Title: CELE_M04B2.4 – FAD-dependent oxidoreductase domain-containing protein 1 in Caenorhabditis elegans

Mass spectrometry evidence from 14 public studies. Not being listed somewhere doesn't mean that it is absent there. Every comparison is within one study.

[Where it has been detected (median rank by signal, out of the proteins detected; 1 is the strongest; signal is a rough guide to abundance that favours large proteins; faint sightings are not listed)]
  young adult — #2100 of 5200 (2 studies, 1100 to 3200)
  whole animal — #2500 of 5000 (3 studies, 1800 to 2800)
  whole organism — #2700 of 4800 (4 studies, 2200 to 3100)
  whole body — #3000 of 5100 (3 studies, 2200 to 3400)

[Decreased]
  day 6 vs day 0, wild type — insoluble protein aggregates from Caenorhabditis elegans — 2.7x (n=3)
  day 5 vs day 1 of adulthood, wild type — whole adult C. elegans worms — 9.7x (n=4)
  day 15 vs day 1 of adulthood, wild type — whole adult C. elegans worms — 3.8x (n=4)
  adult day 12 vs adult day 2, both control RNAi — whole adult Caenorhabditis elegans worms fed E. coli HT115 — 2.2x (n=5)